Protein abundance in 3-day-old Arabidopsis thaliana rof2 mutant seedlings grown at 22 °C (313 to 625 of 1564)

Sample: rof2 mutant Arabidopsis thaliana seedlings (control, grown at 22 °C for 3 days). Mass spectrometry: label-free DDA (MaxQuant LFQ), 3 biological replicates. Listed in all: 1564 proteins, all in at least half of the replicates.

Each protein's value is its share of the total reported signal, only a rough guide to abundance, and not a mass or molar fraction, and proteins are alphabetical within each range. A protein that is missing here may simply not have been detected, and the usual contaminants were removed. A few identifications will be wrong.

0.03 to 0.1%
gene	description
AATP2	ADP,ATP carrier protein 2, chloroplastic
ABR	AT3g02480/F16B3_11
ACCT2	Acetyl-CoA acetyltransferase 2
ACLB-1	ATP-citrate synthase beta chain protein 1
ACX1	Peroxisomal acyl-coenzyme A oxidase 1
ACX3	Acyl-coenzyme A oxidase 3, peroxisomal
AED3	Aspartyl protease AED3
AER	NADPH-dependent oxidoreductase 2-alkenal reductase
AGP31	Non-classical arabinogalactan protein 31
AKR2A	Ankyrin repeat domain-containing protein 2A
ALAAT1	Alanine aminotransferase 1, mitochondrial
ALATS	Alanine--tRNA ligase
ALDH11A3	NADP-dependent glyceraldehyde-3-phosphate dehydrogenase
ALDH2B4	Aldehyde dehydrogenase family 2 member B4, mitochondrial
ALDH7B4	Aldehyde dehydrogenase family 7 member B4
ANN1	Annexin D1
ANN2	Annexin D2
APA2	Aspartic proteinase A2
APM1	Aminopeptidase M1
ARF2-A/ARF1/ARF2-B	ADP-ribosylation factor 2-A
At1g03680	Thioredoxin M1, chloroplastic
At1g13930	Nodulin-related protein 2
At1g14810	aspartate-semialdehyde dehydrogenase
At1g23190	Probable phosphoglucomutase, cytoplasmic 1
At1g24360	3-oxoacyl-[acyl-carrier-protein] reductase, chloroplastic
At1g29880	Glycine--tRNA ligase, mitochondrial 1
At1g32060	Phosphoribulokinase, chloroplastic
At2g14880	Uncharacterized protein At2g14880
At2g21390	Coatomer subunit alpha-2
At2g21870	Probable ATP synthase 24 kDa subunit, mitochondrial
At3g01570	Oleosin 5
At3g05900	Neurofilament protein-like protein
At3g12390	Nascent polypeptide-associated complex subunit alpha-like protein 1
At3g13930	Dihydrolipoyllysine-residue acetyltransferase component 2 of pyruvate dehydrogenase complex, mitochondrial
At3g20820	Leucine-rich repeat (LRR) family protein
At3g52300	ATP synthase subunit d, mitochondrial
At3g58140	Phenylalanine--tRNA ligase, chloroplastic/mitochondrial
At4g02530	Thylakoid lumenal 16.5 kDa protein, chloroplastic
At4g22670	FAM10 family protein At4g22670
At4g31490	Coatomer subunit beta-2
At4g34450	Coatomer subunit gamma
At5g14910	AT5g14910/F2G14_30
At5g24490	30S ribosomal protein
At5g56260	Putative 4-hydroxy-4-methyl-2-oxoglutarate aldolase 3
At5g58330	Malate dehydrogenase [NADP], chloroplastic
ATPC	ATP synthase subunit gamma, mitochondrial
atpE	ATP synthase epsilon chain, chloroplastic
ATS3	Embryo-specific protein ATS3
BGLC1	Beta-D-glucan exohydrolase-like protein
BTR1	Protein BTR1
CAC2	Biotin carboxylase, chloroplastic
CAC3	Acetyl-coenzyme A carboxylase carboxyl transferase subunit alpha, chloroplastic
CAD9	Probable cinnamyl alcohol dehydrogenase 9
CAS	Calcium sensing receptor, chloroplastic
CCaP1	Cytosolic calcium-binding protein 1
CCT8	T-complex protein 1 subunit theta
ChlADR1	NADPH-dependent aldehyde reductase 1, chloroplastic
CHLD	Magnesium-chelatase subunit ChlD, chloroplastic
CHLH	Magnesium-chelatase subunit ChlH, chloroplastic
CHLM	Magnesium protoporphyrin IX methyltransferase, chloroplastic
CML13	Probable calcium-binding protein CML13
COR47	Dehydrin COR47
CP33	RNA-binding protein CP33, chloroplastic
CPN10-2	10 kDa chaperonin 2, chloroplastic
CSY3	Citrate synthase 3, peroxisomal
CURT1A	Protein CURVATURE THYLAKOID 1A, chloroplastic
CYFBP	Fructose-1,6-bisphosphatase, cytosolic
CYP19-1	Peptidyl-prolyl cis-trans isomerase CYP19-1
CYSC1	Bifunctional L-3-cyanoalanine synthase/cysteine synthase C1, mitochondrial
CYTB5-E	Cytochrome b5 isoform E
DHAR1	Glutathione S-transferase DHAR1, mitochondrial
DIM	Delta(24)-sterol reductase
DJ1A	Protein DJ-1 homolog A
DTC	Mitochondrial dicarboxylate/tricarboxylate transporter DTC
EBP1	ERBB-3 BINDING PROTEIN 1
EIF4A1/TIF4A-3	Eukaryotic initiation factor 4A-1
ERD14	Dehydrin ERD14
F17O14.21	Putative elongation factor P (EF-P); 66839-65711
F26G5_50	At3g44100
F26K9_160	AT3g62730/F26K9_160
FBA3	Fructose-bisphosphate aldolase 3, chloroplastic
FER1	Ferritin-1, chloroplastic
FKBP62	Peptidyl-prolyl cis-trans isomerase FKBP62
FLA8	Fasciclin-like arabinogalactan protein 8
FUM1	Fumarate hydratase 1, mitochondrial
GAPA2	Glyceraldehyde-3-phosphate dehydrogenase GAPA2, chloroplastic
GDI2	Guanosine nucleotide diphosphate dissociation inhibitor 2
GLB1	Nitrogen regulatory protein P-II homolog
GLL22	GDSL esterase/lipase 22
GLN1-3	Glutamine synthetase cytosolic isozyme 1-3
GLO1	Glycolate oxidase 1
GLX1	Lactoylglutathione lyase GLX1
GPX2	Probable glutathione peroxidase 2
GRF6	14-3-3-like protein G-BOX factor 14 lambda
GRF9	14-3-3-like protein GF14 mu
GRXC2	Glutaredoxin-C2
GSTF10	Glutathione S-transferase F10
GSTF9	Glutathione S-transferase F9
HCF136	Photosystem II stability/assembly factor HCF136, chloroplastic
HEMB1	Delta-aminolevulinic acid dehydratase 1, chloroplastic
HEME2	Uroporphyrinogen decarboxylase 2, chloroplastic
HPR	Glycerate dehydrogenase HPR, peroxisomal
HSP70-3	Heat shock 70 kDa protein 3
HSP70-7	Heat shock 70 kDa protein 7, chloroplastic
HSP70-9	Heat shock 70 kDa protein 9, mitochondrial
IPMS1	2-isopropylmalate synthase 1, chloroplastic
ISPG	4-hydroxy-3-methylbut-2-en-1-yl diphosphate synthase (ferredoxin), chloroplastic
JAL11	Jacalin-related lectin 11
LEA26	At2g44060
LEA29	Late embryogenesis abundant protein 29
lea32	LEA
LFNR1	Ferredoxin--NADP reductase, leaf isozyme 1, chloroplastic
LFNR2	Ferredoxin--NADP reductase, leaf isozyme 2, chloroplastic
LHCA1	Chlorophyll a-b binding protein 6, chloroplastic
LHCA2	Photosystem I chlorophyll a/b-binding protein 2, chloroplastic
LHCA3	Photosystem I chlorophyll a/b-binding protein 3-1, chloroplastic
LPD2	Dihydrolipoyl dehydrogenase 2, chloroplastic
LTA2	Dihydrolipoyllysine-residue acetyltransferase component 4 of pyruvate dehydrogenase complex, chloroplastic
MDAR2	Monodehydroascorbate reductase 2
ML3	MD-2-related lipid-recognition protein 3
MOJ9.20	Eukaryotic aspartyl protease family protein
MPA1	Puromycin-sensitive aminopeptidase
MPPalpha1	Probable mitochondrial-processing peptidase subunit alpha-1, mitochondrial
MRH10.13	HAD superfamily, subfamily IIIB acid phosphatase
MSD1	Superoxide dismutase [Mn] 1, mitochondrial
MSR4	Peptide methionine sulfoxide reductase A4, chloroplastic
NDPK2	Nucleoside diphosphate kinase II, chloroplastic
NIT1	Nitrilase 1
NRS/ER	Bifunctional dTDP-4-dehydrorhamnose 3,5-epimerase/dTDP-4-dehydrorhamnose reductase
NSP5	Thiohydroximate-O-sulfate sulfur/sulfate-lyase (nitrile-forming) NSP5
NUDT3	Nudix hydrolase 3
OASA1	Cysteine synthase 1
OASB	Cysteine synthase, chloroplastic/chromoplastic
OBAP1A	Oil body-associated protein 1A
OMT1	Flavone 3'-O-methyltransferase 1
P23-1	Co-chaperone protein p23-1
PAB2	Polyadenylate-binding protein 2
PAB4	Polyadenylate-binding protein 4
PAB8	Polyadenylate-binding protein 8
PAE1	Proteasome subunit alpha type-5-A
PAF1	Proteasome subunit alpha type-1-A
PAG1	Proteasome subunit alpha type-3
PAP8	Probable plastid-lipid-associated protein 8, chloroplastic
PATL1	Patellin-1
PATL2	Patellin-2
PBA1	Proteasome subunit beta type-6
PBF1	Proteasome subunit beta type-1
PDH2	Pyruvate dehydrogenase E1 component subunit beta-1, mitochondrial
PDIL1-2	Protein disulfide isomerase-like 1-2
PDIL2-1	Protein disulfide-isomerase like 2-1
PER69	Peroxidase 69
petB	Cytochrome b6
PGD3	6-phosphogluconate dehydrogenase, decarboxylating 3, chloroplastic
PGDH1	D-3-phosphoglycerate dehydrogenase 1, chloroplastic
PGM2	Probable 2,3-bisphosphoglycerate-independent phosphoglycerate mutase 2
PHB3	Prohibitin-3, mitochondrial
PLDALPHA1	Phospholipase D alpha 1
PMDH1	Malate dehydrogenase 1, peroxisomal
PME18	Pectinesterase/pectinesterase inhibitor 18
PME3	Pectinesterase/pectinesterase inhibitor 3
PORC	Protochlorophyllide reductase C, chloroplastic
PPA6	Soluble inorganic pyrophosphatase 6, chloroplastic
PPDK	Pyruvate, phosphate dikinase 1, chloroplastic
PRXIIF	Peroxiredoxin-2F, mitochondrial
psaC	Photosystem I iron-sulfur center
PSBR	Photosystem II 10 kDa polypeptide, chloroplastic
PTAC16	Protein PLASTID TRANSCRIPTIONALLY ACTIVE 16, chloroplastic
PUMP1	Mitochondrial uncoupling protein 1
RBCS-1B	Ribulose bisphosphate carboxylase small subunit 1B, chloroplastic
RD21A	Cysteine proteinase RD21A
REC1	Protein REDUCED CHLOROPLAST COVERAGE 1
RFS6	Probable galactinol--sucrose galactosyltransferase 6
RGP1	UDP-arabinopyranose mutase 1
RH56/RH15	DEAD-box ATP-dependent RNA helicase 56
RIDA	Reactive Intermediate Deaminase A, chloroplastic
RPE	Ribulose-5-phosphate-3-epimerase, chloroplastic
RPI3	Probable ribose-5-phosphate isomerase 3, chloroplastic
RPL10	Large ribosomal subunit protein uL10c
RPL13AA	Large ribosomal subunit protein uL13z
RPL13AB	Large ribosomal subunit protein uL13y
RPL17A/RPL17B	Large ribosomal subunit protein uL22z
RPL18	Large ribosomal subunit protein uL18c
RPL19A	Large ribosomal subunit protein eL19x
rpl2-A	Large ribosomal subunit protein uL2cz/uL2cy
RPL21	Large ribosomal subunit protein bL21c
RPL21E/RPL21A	Large ribosomal subunit protein eL21x/eL21w
RPL24	Large ribosomal subunit protein uL24c
RPL24B/RPL24A	Large ribosomal subunit protein eL24y
RPL27	Large ribosomal subunit protein bL27c
RPL27AB/RPL27AC	Large ribosomal subunit protein uL15y
RPL28C	Large ribosomal subunit protein eL28y
RPL30C/RPL30A	Large ribosomal subunit protein eL30x
RPL34C	Large ribosomal subunit protein eL34x
RPL35AD	Large ribosomal subunit protein eL33x
RPL37AC/RPL37AB	Large ribosomal subunit protein eL43y
RPN1A	26S proteasome non-ATPase regulatory subunit 2 homolog A
RPS11A	Small ribosomal subunit protein uS17z
RPS12A	Small ribosomal subunit protein eS12z
RPS13	Small ribosomal subunit protein uS13c
RPS15A/RPS15D	Small ribosomal subunit protein uS19u
RPS17	Small ribosomal subunit protein uS17c
RPS17C/RPS17B/RPS17D/…	Small ribosomal subunit protein eS17x
RPS19A	Small ribosomal subunit protein eS19z
rps2	Small ribosomal subunit protein uS2c
RPS24A	Small ribosomal subunit protein eS24z
RPS24B	Small ribosomal subunit protein eS24y
RPS27A/RPS27B	Small ribosomal subunit protein eS27z
rps4	Small ribosomal subunit protein uS4c
RPS7A	Small ribosomal subunit protein eS7z
RPS7C	Small ribosomal subunit protein eS7x
rps8	Small ribosomal subunit protein uS8c
RPS9	Small ribosomal subunit protein uS9c
RPT1A	26S proteasome regulatory subunit 7 homolog A
RPT5A/RPT5B	26S proteasome regulatory subunit 6A homolog A
RPT6A/RPT6B	26S proteasome regulatory subunit 8 homolog A
SBT1.7	Subtilisin-like protease SBT1.7
SCP2	Sterol carrier protein 2
SDH1-1	Succinate dehydrogenase [ubiquinone] flavoprotein subunit 1, mitochondrial
SEC31B	Protein transport protein SEC31 homolog B
SESA5	2S seed storage protein 5
SIR	Assimilatory sulfite reductase (ferredoxin), chloroplastic
SKS5	AT1G76160 protein
STIC2	Nucleoid-associated protein At2g24020, chloroplastic
T12E18_90	AT3g54400/T12E18_90
THFS	Formate--tetrahydrofolate ligase
TL29	Thylakoid lumenal 29 kDa protein, chloroplastic
TOC159	Translocase of chloroplast 159, chloroplastic
TOC75-3	Protein TOC75-3, chloroplastic
TRA2	Aldolase-type TIM barrel family protein
TRXM2	Thioredoxin M2, chloroplastic
TS1	Threonine synthase 1, chloroplastic
TSN1	Ribonuclease TUDOR 1
TUBB5	Tubulin beta-5 chain
UBA1	Ubiquitin-activating enzyme E1 1
UGD2	UDP-glucose 6-dehydrogenase 2
UGE1	Bifunctional UDP-glucose 4-epimerase and UDP-xylose 4-epimerase 1
UGP2	UTP--glucose-1-phosphate uridylyltransferase 2
VDAC2	Mitochondrial outer membrane protein porin 2
VHA-a3	V-type proton ATPase subunit a3
VHA-C	V-type proton ATPase subunit C
VHA-E1	V-type proton ATPase subunit E1
XTH4	Xyloglucan endotransglucosylase/hydrolase protein 4
YchF1	Obg-like ATPase 1

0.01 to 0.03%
gene name	protein
ACX4	Acyl-coenzyme A oxidase 4, peroxisomal
ALDH6B2	Methylmalonate-semialdehyde dehydrogenase [acylating], mitochondrial
At1g09620	Leucine--tRNA ligase, cytoplasmic
At1g12230	transaldolase
At1g62780	Dimethylallyl, adenosine tRNA methylthiotransferase
At1g78820	EP1-like glycoprotein 1
At2g34700	Pollen Ole e 1 allergen and extensin family protein
At3g62120	Proline--tRNA ligase, cytoplasmic
At4g10480	Nascent polypeptide-associated complex subunit alpha-like protein 4
At4g24830	Argininosuccinate synthase, chloroplastic
At4g36195	Prolyl carboxypeptidase like protein
At5g01670	At5g01670
At5g39570	Uncharacterized protein At5g39570
ATHA2-1	F17A17.37 protein
ATJ3	Chaperone protein dnaJ 3
BCA4	Beta carbonic anhydrase 4
BGLU44	Beta-glucosidase 44
CARB	Carbamoyl phosphate synthase arginine-specific large chain, chloroplastic
CCT1	T-complex protein 1 subunit alpha
CCT3	T-complex protein 1 subunit gamma
CCT6A	T-complex protein 1 subunit zeta 1
CCT7	T-complex protein 1 subunit eta
CFBP1	Fructose-1,6-bisphosphatase 1, chloroplastic
CLPB1	Chaperone protein ClpB1
COX6B-1	Cytochrome c oxidase subunit 6b-1
CPN60B2	Chaperonin 60 subunit beta 2, chloroplastic
CYS4	Cysteine proteinase inhibitor 4
DGR2	Protein DUF642 L-GALACTONO-1,4-LACTONE-RESPONSIVE GENE 2
DHAD	Dihydroxy-acid dehydratase, chloroplastic
DXR	1-deoxy-D-xylulose 5-phosphate reductoisomerase, chloroplastic
EMB1241	GrpE protein homolog
F13I12.120	Thylakoid soluble phosphoprotein
F15H11.2	At1g70770
FLA2	Fasciclin-like arabinogalactan protein 2
GRF5	14-3-3-like protein GF14 upsilon
GSA1	Glutamate-1-semialdehyde 2,1-aminomutase 1, chloroplastic
GSTF2	Glutathione S-transferase F2
GSTU20	Glutathione S-transferase U20
IIL1	3-isopropylmalate dehydratase large subunit, chloroplastic
LOX1	Linoleate 9S-lipoxygenase 1
MLP28	MLP-like protein 28
MLP423	MLP-like protein 423
NAP1;2	Nucleosome assembly protein 1;2
NIR1	Ferredoxin--nitrite reductase, chloroplastic
PAD2	Proteasome subunit alpha type-7-B
PAP3	Probable plastid-lipid-associated protein 3, chloroplastic
PBD2	Proteasome subunit beta type-2-B
PKP1	Plastidial pyruvate kinase 1, chloroplastic
PMDH2	Malate dehydrogenase 2, peroxisomal
POP2	Gamma-aminobutyrate transaminase POP2, mitochondrial
PPC2	Phosphoenolpyruvate carboxylase 2
PRF2	Profilin-2
PRXIIB	Peroxiredoxin-2B
Q8L5U2	Putative malonyl-CoA:Acyl carrier protein transacylase
Q8L9N4	60S ribosomal protein L6, putative
QCR7-1	Cytochrome b-c1 complex subunit 7-1, mitochondrial
RD21B	Probable cysteine protease RD21B
rpl16	Large ribosomal subunit protein uL16c
RPS10	Small ribosomal subunit protein uS10c
RPS10B	Small ribosomal subunit protein eS10y
RPS3AA	Small ribosomal subunit protein eS1z
RPS6A	Small ribosomal subunit protein eS6z
RPT2A/RPT2B	26S proteasome regulatory subunit 4 homolog A
SBTI1.1	Subtilisin-like protease SBT1.1
SFGH	S-formylglutathione hydrolase
STR4	Rhodanese-like domain-containing protein 4, chloroplastic
TIC40	Protein TIC 40, chloroplastic
TIF3A1	Eukaryotic translation initiation factor 3 subunit A
TIF3B1	Eukaryotic translation initiation factor 3 subunit B
TIF3C1	Eukaryotic translation initiation factor 3 subunit C